== Mus musculus Tubby-related protein 1 (Tulp1) ==

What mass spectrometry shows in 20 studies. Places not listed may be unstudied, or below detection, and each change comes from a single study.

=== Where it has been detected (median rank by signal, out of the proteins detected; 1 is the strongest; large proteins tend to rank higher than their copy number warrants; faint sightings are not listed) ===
- neural retina	rank 420 of 6200 (2 studies, 350 to 490)
- retina	rank 470 of 3000 (16 studies, middle half 300 to 630)
- cone photoreceptors	rank 320 of 1100 (1 study)
- rod photoreceptors	rank 430 of 1100 (1 study)

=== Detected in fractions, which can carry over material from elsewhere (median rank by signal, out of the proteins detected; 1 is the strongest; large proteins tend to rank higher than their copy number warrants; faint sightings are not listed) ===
- retina photoreceptor segments, photoreceptor segments	rank 97 of 3000 (1 study)
- retina outer nuclear layer, outer nuclear layer	rank 140 of 3200 (1 study)

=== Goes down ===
- homozygous Gpatch11 exon 4 deletion mutant vs wild type [retina of Gpatch11 wild-type and mutant mice, total lysate (input)]: 1.9× (n=4)
- AdipoR1 knockout vs wild type [neural retina of mice]: 1.9× (n=6)
- Rho P23H/WT retinitis pigmentosa model vs wild type [retinas of adult C57BL/6J mice]: 1.6× (n=8)
- rd10 retinal degeneration vs wild type, both dark-reared [retina of dark-reared C57BL/6J mice at about postnatal day 37]: 2× (n=4)

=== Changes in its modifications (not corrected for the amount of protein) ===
- S284 phosphorylation (Q9Z273): ruxolitinib and EPO vs EPO alone, wild-type JAK2 [mouse Ba/F3 pro-B cells expressing JAK2]: quantified only in WT RUX+EPO (n=4)